AM593_06463 (Small ribosomal subunit protein eS28), Mytilus galloprovincialis [A0A3L5TR56]

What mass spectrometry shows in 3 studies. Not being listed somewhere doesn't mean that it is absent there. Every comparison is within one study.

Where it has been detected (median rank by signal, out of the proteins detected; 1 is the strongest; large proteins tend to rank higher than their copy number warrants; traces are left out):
- oocytes  rank 660 of 2700 (1 study)
- gill  rank 930 of 3600 (1 study)
- hemocytes  rank 560 of 1100 (1 study)